**ABCA1 Phospholipid-transporting ATPase ABCA1, Homo sapiens**

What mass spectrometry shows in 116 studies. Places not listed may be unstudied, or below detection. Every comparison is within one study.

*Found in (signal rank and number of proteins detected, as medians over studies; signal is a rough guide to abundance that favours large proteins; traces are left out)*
• carotid atherosclerotic plaque  no. 900 of 4400 (1 study)
• hepatocyte-like cells  no. 950 of 3300 (1 study)
• pleura  no. 1300 of 5500 (1 study)
• proximal tubular epithelial cells  no. 1400 of 6400 (1 study)
• esophagus  no. 1100 of 3400 (1 study)
• HCCLM3 cells  no. 1700 of 5800 (1 study)
• mesenchymal stem cells  no. 1900 of 6300 (1 study)
• cholangiocytes  no. 2100 of 7500 (1 study)
• astrocytes (Homo sapiens with Human immunodeficiency virus 1 with Severe acute respiratory syndrome coronavirus 2)  no. 2000 of 5600 (1 study)
• valve interstitial cells  no. 2400 of 7600 (1 study)
• THP-1 macrophages  no. 2100 of 6000 (2 studies, 1800 to 2500)
• heart left ventricle  no. 2000 of 5500 (1 study)
• astrocytes (Homo sapiens with Severe acute respiratory syndrome coronavirus 2)  no. 2100 of 5600 (1 study)
• kidney tubular epithelial cells  no. 2800 of 9200 (1 study)
• astrocytes  no. 2200 of 5600 (1 study)
• lentoid bodies  no. 2800 of 8700 (1 study)
• hepatic progenitor cells  no. 1700 of 3400 (1 study)
• THP-1 macrophages (Homo sapiens with Vaccinia virus)  no. 2700 of 7200 (1 study)
• pheochromocytoma cells  no. 2000 of 3600 (1 study)
• midbrain organoids  no. 2800 of 6300 (1 study)
• 3D bone model  no. 2100 of 3300 (1 study)
• synovial membrane  no. 3200 of 7000 (1 study)
• cancer-associated fibroblasts  no. 3100 of 6400 (1 study)
• cultured adipocytes  no. 3000 of 6000 (1 study)
• BT40 cells  no. 2600 of 4600 (1 study)
• macrophages  no. 2400 of 3900 (1 study)
• induced hepatocytes  no. 3000 of 5900 (1 study)
• thoracic aorta  no. 3300 of 6800 (1 study)
• iPSC-derived astrocytes  no. 3100 of 6100 (2 studies, 2800 to 3500)
• coronary artery smooth muscle cells  no. 2500 of 4000 (1 study)
• liver spheroids  no. 3100 of 5900 (1 study)
• iPSC-derived macrophages  no. 3500 of 7200 (2 studies, 2800 to 4200)
• U-87 MG cells  no. 3700 of 7900 (2 studies, 2700 to 4700)
• ovarian tumor  no. 4000 of 8900 (1 study)
• iPSC-derived endothelial cells  no. 3500 of 6700 (1 study)
• blastocyst  no. 3200 of 5800 (1 study)
• monocyte-derived macrophages  no. 3500 of 6300 (2 studies, 3400 to 3600)
• HCT116 cells  no. 4600 of 11000 (1 study)
• naive pluripotent stem cells  no. 2900 of 4300 (1 study)
• hepatic stellate cells  no. 3600 of 6400 (1 study)
• colorectal tumor  no. 4700 of 10000 (1 study)
• cancer cell lines  no. 3800 of 6600 (1 study)
• iPSC-derived cardioids  no. 3200 of 4600 (1 study)
• hepatocytes  no. 3400 of 5100 (1 study)
• fibroblasts  no. 3900 of 6800 (1 study)
• placenta barrier model  no. 4100 of 7000 (1 study)
• DKFZ-BT66 cells  no. 3700 of 5700 (1 study)
• lung  no. 5000 of 9800 (2 studies, 4700 to 5300)
• GSC456 glioblastoma stem cells  no. 4200 of 7000 (1 study)
• HepG2 cells  no. 4600 of 8200 (5 studies, 3500 to 5100)
• fibroblasts (Homo sapiens with Human betaherpesvirus 5)  no. 4200 of 6900 (1 study)
• organotypic epidermis  no. 4300 of 6700 (1 study)
• glioblastoma  no. 4800 of 8300 (2 studies, 3900 to 5800)
• A-498 cells  no. 4700 of 7400 (1 study)
• THP-1 cells  no. 4300 of 6200 (1 study)
• Huh7 cells (Homo sapiens with SARS coronavirus)  no. 4400 of 6500 (1 study)
• HT-1080 cells  no. 5200 of 8500 (2 studies, 4500 to 5900)
• Huh7 cells (Homo sapiens with MERS coronavirus)  no. 4600 of 6900 (1 study)
• mesangial cells  no. 4700 of 6800 (1 study)
• pancreatic tumor  no. 5100 of 8200 (2 studies, 4100 to 6200)
• microglia  no. 4800 of 7200 (1 study)
• Merkel cell carcinoma xenograft tumor (Homo sapiens with Mus musculus)  no. 5900 of 11000 (1 study)
• Huh7 cells  no. 5000 of 7600 (5 studies, 3700 to 5800)
• SK-MEL-28 cells  no. 6100 of 11000 (1 study)
• Huh7 cells (Homo sapiens with Severe acute respiratory syndrome coronavirus 2)  no. 5200 of 7600 (1 study)

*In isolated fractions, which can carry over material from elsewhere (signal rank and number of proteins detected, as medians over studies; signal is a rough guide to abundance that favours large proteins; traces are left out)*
• pancreatic stellate cells, cell surface  no. 150 of 1800 (1 study)
• HF-TERT fibroblasts, cell surface (Homo sapiens with human cytomegalovirus)  no. 180 of 1700 (1 study)
• THP-1 cells, cell surface  no. 110 of 540 (1 study)
• RS4;11 cells, cell surface  no. 250 of 2600 (1 study)
• monocytes, cell surface  no. 150 of 500 (1 study)
• HFFF-TERT fibroblasts, cell surface  no. 360 of 1900 (2 studies, 160 to 550)
• A549 cells, early endosomes (Homo sapiens with Influenza A virus)  no. 760 of 7400 (1 study)
• A549 cells, late endosomes (Homo sapiens with Influenza A virus)  no. 800 of 7200 (1 study)
• plasma cells, cell surface  no. 570 of 3500 (1 study)

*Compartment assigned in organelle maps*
• plasma membrane  HFFF2 cells, fibroblasts, SGBS preadipocytes

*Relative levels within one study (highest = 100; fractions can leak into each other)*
• pleura cancer cell lines 100, kidney cancer cell lines 27, autonomic ganglia cancer cell lines 13, biliary tract cancer cell lines 13, down to thyroid cancer cells 5
• RS4;11 cells cell surface 100, BV-173 cells cell surface 2, REH cells cell surface 2, BEL-1 cells cell surface 1, down to SUP-B15 cells cell surface 1
• iPSC-derived endothelial cells 100, induced pluripotent stem cells 16, HUVEC 12
• fractions of blood plasma: whole 100, extracellular vesicles 83
• astrocytes membranes 100, GIN8 cells membranes 28

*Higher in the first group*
• 6 Gy irradiation (48 h) vs untreated, in PBRM1 knockout cells, in human 1BR3-hTERT immortalized fibroblasts: 6.6× (n=2)
• osteogenic induction for 14 days vs growth medium (day 0), mock control cells, in human ASC/TERT1 adipose-derived mesenchymal stem cells carrying an empty vector: 3× (n=3)
• FBL knockdown vs scrambled control, 96 h, in cultured human cells: 1.7× (n=3)
• rosiglitazone vs solvent control, in adipocytes differentiated in culture from stromal vascular fraction cells of human subcutaneous adipose tissue: 1.9× (n=7)
• TGFB1 (10 ng/mL, 48 h) vs untreated, in human HCCLM3 hepatocellular carcinoma cells: 2.3× (n=3)
• Torin2 (24 h) vs DMSO, in human HMC3 microglial cells: 3.6× (n=3)
• CD44 siRNA knockdown vs control, in human Hs578T breast cancer cells: 1.4× (n=3)
• replicative senescent vs proliferative, in NP-40-insoluble fraction of human IMR90 lung fibroblasts: 2× (n=4)
• replicative senescent vs proliferative, both ATP-supplemented, in NP-40-insoluble fraction of human IMR90 lung fibroblasts: 1.9× (n=4)
• replicative senescent vs proliferative, in NP-40-soluble fraction of human IMR90 lung fibroblasts: 2× (n=4)
• replicative senescent vs proliferative, both ATP-supplemented, in NP-40-soluble fraction of human IMR90 lung fibroblasts: 2× (n=4)
• replicative senescent vs proliferative, in total lysate of human IMR90 lung fibroblasts: 2.3× (n=4)
• Inflachromene (5 days) vs untreated, in proliferative early-passage human IMR90 lung fibroblasts: 2× (n=3)
• DMAG-17 (3 days) vs untreated, in proliferative early-passage human IMR90 lung fibroblasts: 2.7× (n=3)
• serum starvation (0.01% FBS, 1 day) vs complete medium, in proliferative early-passage human IMR90 lung fibroblasts: 1.8× (n=3)
• hydrogen peroxide (2 h, lysed 24 h later) vs untreated, in proliferative early-passage human IMR90 lung fibroblasts: 3.9× (n=3)
• replicative senescent vs proliferative cells, in human IMR90 lung fibroblasts: 1.6× (n=4)
• replicative senescence vs proliferative cells, in human IMR90 lung fibroblasts: 1.5× (n=4)
• replicative senescence vs proliferative, in human IMR90 lung fibroblasts: 1.7× (n=4)
• replicative senescence vs proliferative, both treated with 8 uM Bortezomib for 4 h, in human IMR90 lung fibroblasts: 1.6× (n=4)
• induced hepatocytes vs iPSCs, both control, in induced hepatocytes differentiated from human iPSCs in culture vs human induced pluripotent stem cells: quantified only in iHep control (n=5)
• day 7 of neuronal induction vs undifferentiated iPSCs, in human iPSC-derived cells carrying doxycycline-inducible NGN2, cultured feeder-free: 2× (n=3)
• day 14 of neuronal induction vs undifferentiated iPSCs, in human iPSC-derived cells carrying doxycycline-inducible NGN2, cultured feeder-free: 2.3× (n=3)
• iPSC-derived endothelial cells (day 21) vs undifferentiated iPSCs, in human iPSC-derived endothelial cells vs human induced pluripotent stem cells: 6.3× (n=3)
• day 9 of differentiation vs day 0 iPSCs, in human Ff-I01 iPSCs differentiated into hepatocyte-like cells in 2D culture: 2.1× (n=3)
• day 11 of differentiation vs day 0 iPSCs, in human Ff-I01 iPSCs differentiated into hepatocyte-like cells in 2D culture: 4.3× (n=3)
• day 13 of differentiation vs day 0 iPSCs, in human Ff-I01 iPSCs differentiated into hepatocyte-like cells in 2D culture: 11× (n=3)
• day 17 of differentiation vs day 0 iPSCs, in human Ff-I01 iPSCs differentiated into hepatocyte-like cells in 2D culture: 43× (n=2)
• day 21 of differentiation vs day 0 iPSCs, in human Ff-I01 iPSCs differentiated into hepatocyte-like cells in 2D culture: 19× (n=3)
• erdafitinib-resistant vs parental, in human JMSU1 bladder cancer cells: quantified only in resistant (n=3)
• CL1-5 cell line vs CL1-0 cell line, in membrane proteins from human lung adenocarcinoma cell lines: 140× (n=3)
• TGFb vs serum-free medium alone, in human LX2 hepatic stellate cells: 2.1× (n=3)
• palbociclib (7 days) vs DMSO, in serum-containing medium, in human MDA-MB-231 breast cancer cells: 3× (n=2)
• palbociclib (7 days) vs DMSO, serum-free medium for the last 24 h, in human MDA-MB-231 breast cancer cells: 2.3× (n=3)
• IFN-γ (48 h) vs no IFN-γ, both with PTP4A1 siRNA, in human NCI-H1944 lung adenocarcinoma cells: 1.4× (n=3)
• EZH2 inhibitor vs DMSO, in human OCI-Ly18 diffuse large B cell lymphoma cells: 2.1× (n=4)
• DOT1L inhibitor plus EZH2 inhibitor vs DMSO, in human OCI-Ly18 diffuse large B cell lymphoma cells: 1.5× (n=4)
• EZH2 inhibitor vs DMSO, in human OCI-Ly7 diffuse large B cell lymphoma cells: 1.6× (n=4)
• EZH2 inhibitor vs DMSO, in human OCI-Ly8 diffuse large B cell lymphoma cells: 1.7× (n=4)
• DOT1L inhibitor plus EZH2 inhibitor vs DMSO, in human OCI-Ly8 diffuse large B cell lymphoma cells: 1.7× (n=4)
• 500 nM brequinar (7 days) vs DMSO, in human PaTu-8902 pancreatic cancer cells: 1.5× (n=3)
• day 3 vs day 0 of neuronal induction, 2D culture, in human ReNcell neural stem cells differentiated into neurons: 2.6× (n=2)
• day 8 vs day 0 of neuronal induction, 2D culture, in human ReNcell neural stem cells differentiated into neurons: 2.4× (n=2)
• day 18 vs day 0 of neuronal induction, 2D culture, in human ReNcell neural stem cells differentiated into neurons: 3.8× (n=2)
• day 3 vs day 0 of neuronal induction, 3D culture, in human ReNcell neural stem cells differentiated into neurons: 3.6× (n=2); this study has 2 more such comparisons
• differentiation for 10 days vs undifferentiated, wild type, in human SH-SY5Y neuroblastoma cells: 2.6× (n=3)
• aging vs control, in human WI-38 fibroblast cells: 1.8×

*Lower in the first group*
• riboflavin-deficient vs 1 µM riboflavin medium, 144 h, in human A375 melanoma cells: 1.7× (n=5)
• IFNα2a vs untreated, in cell surface-enriched proteins from primary human CD14+ monocytes cultured overnight: 2.7× (n=5)
• 1 µM Compound X (18 h) vs DMSO vehicle, in primary human intrahepatic cholangiocytes grown in culture: 1.8× (n=3)
• YRDC knockdown vs control knockdown, both in high threonine medium, in human GSC456 glioblastoma stem cells: 1.8× (n=4)
• HNF4A DNA-binding domain deletion vs wild type, at day 16, in immature hepatocytes (day 16 of differentiation) derived from human embryonic stem cells: quantified only in Day 16 WT (n=4)
• narciclasine (24 h) vs DMSO, in human HMC3 microglial cells: 2.4× (n=3)
• Zika virus infection vs mock, in empty-vector control cells, in human Huh7.5 hepatoma cells transduced with lentivirus: 3.6× (n=4)
• dengue virus 2 infection vs mock, in empty-vector control cells, in human Huh7.5 hepatoma cells transduced with lentivirus: 4.6× (n=5)
• iPSC 201B7 vs parental dermal fibroblasts, in human induced pluripotent stem cells 201B7 vs human dermal fibroblasts HDF1388 in culture: 12× (n=3)
• day 14 of neuronal differentiation vs undifferentiated iPSCs, in human KOLF2.1J iPSCs differentiated into neurons in culture: 1.7× (n=5)
• day 21 of neuronal differentiation vs undifferentiated iPSCs, in human KOLF2.1J iPSCs differentiated into neurons in culture: 1.9× (n=5)
• day 28 of neuronal differentiation vs undifferentiated iPSCs, in human KOLF2.1J iPSCs differentiated into neurons in culture: 2.1× (n=5)
• A-83-01 vs no inhibitor, both with TGFb, in human LX2 hepatic stellate cells: 2.4× (n=3)
• IFNα2a vs untreated, in cell surface-enriched proteins from primary human pan-monocytes cultured overnight: 2.7× (n=2)
• 10 µM TBBPA vs DMSO (4 days), in in vitro differentiated human SGBS adipocytes: 3× (n=4)
• 10 µM TCBPA vs DMSO (4 days), in in vitro differentiated human SGBS adipocytes: 2.3× (n=4)
• 10 µM TBBPA vs DMSO (8 days), in in vitro differentiated human SGBS adipocytes: 3.6× (n=4)
• 10 µM TCBPA vs DMSO (8 days), in in vitro differentiated human SGBS adipocytes: 2.6× (n=4)
• OPE mixture 1:20,000 vs vehicle, in human THP-1 macrophages: 1.5× (n=3)

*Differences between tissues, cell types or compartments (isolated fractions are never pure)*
• density fraction 7 (mitochondria-enriched EVs) vs fraction 4 (endo-lysosomal-enriched EVs), in extracellular vesicles isolated by density gradient from postmortem brain tissue of individuals with Alzheimer's disease: 2.1× higher (n=8)
• P1 subpopulation vs unfractionated bulk sEVs, in Homo sapiens cardiac progenitor cells extracellular vesicles: 2.3× higher (n=4)
• P2 subpopulation vs unfractionated bulk sEVs, in Homo sapiens cardiac progenitor cells extracellular vesicles: 2.1× higher (n=4)
• MoVes vs small EVs, in extracellular vesicles from human MDA-MB-231 breast cancer cells: 1.7× lower (n=3)
• extracellular vesicles vs whole cell lysate, in Homo sapiens trophectoderm stem cells: quantified only in EVs (n=6)

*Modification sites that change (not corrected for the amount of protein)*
• K1006 acetylation (O95477): MS-275 (3 µM, 24 h) vs untreated, in human HAP1 cells: 2.3× higher (n=3)
• S1296 phosphorylation (O95477): hypoxia and glucose deprivation vs normoxia and glucose-replete, in human 5637 bladder cancer cells: quantified only in 5637 normoxia (n=3)
• S1296 phosphorylation (O95477): PPP1R9B knockout vs parental cells, in human MDA-MB-231 breast cancer cells: 5.4× lower (n=3)
• S1296 phosphorylation (O95477): copanlisib plus subasumstat (24 h) vs vehicle control (24 h), in human pancreatic ductal adenocarcinoma cells: 1.5× higher (n=3)
• S1296 phosphorylation (O95477): DYRK1A(WT)-SFB overexpression vs parental, in human RPE-1 retinal pigment epithelial cells: 2.2× higher (n=4)
• S1296 phosphorylation (O95477): kinase-dead DYRK1A(K188R)-SFB vs wild-type DYRK1A-SFB overexpression, in human RPE-1 retinal pigment epithelial cells: 2.7× lower (n=4)
• S1296 phosphorylation (O95477): differentiated adipocytes (solvent) vs preadipocytes, in differentiated human SGBS adipocytes at day 12 vs human SGBS preadipocytes: quantified only in solvent (n=4)